# Homo sapiens ATRNL1 (Attractin-like protein 1)

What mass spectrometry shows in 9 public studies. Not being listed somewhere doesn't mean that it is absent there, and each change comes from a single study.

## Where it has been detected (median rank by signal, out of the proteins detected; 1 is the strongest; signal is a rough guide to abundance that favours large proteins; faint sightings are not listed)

* iPSC-derived dopaminergic neurons: rank 820 of 8800 (1 study)
* prefrontal cortex: rank 4600 of 8500 (1 study)
* white matter: rank 4700 of 6900 (1 study)

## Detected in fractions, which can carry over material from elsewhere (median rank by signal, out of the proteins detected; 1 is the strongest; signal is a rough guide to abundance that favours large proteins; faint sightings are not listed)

* T47D cells, mitochondria: rank 190 of 2100 (1 study)

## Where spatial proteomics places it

* plasma membrane: iNeurons

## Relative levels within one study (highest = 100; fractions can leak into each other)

* TMD5 cells 100, COG-LL-319h cells 45, MHH-CALL-2 cells 40, HAL-01 cells 35, down to ALL-PO cells 7

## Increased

* day 7 of neuronal induction vs undifferentiated iPSCs — human iPSC-derived cells carrying doxycycline-inducible NGN2, cultured feeder-free — quantified only in Day 7 neurons (n=3)
* day 14 of neuronal induction vs undifferentiated iPSCs — human iPSC-derived cells carrying doxycycline-inducible NGN2, cultured feeder-free — quantified only in Day 14 neurons (n=3)

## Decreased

* 48 h after enzymatic dissociation vs undissociated monolayer — human induced pluripotent stem cell-derived retinal pigment epithelium monolayers — 1.4-fold (n=3)
* differentiation for 10 days vs undifferentiated, wild type — human SH-SY5Y neuroblastoma cells — 2.4-fold (n=3)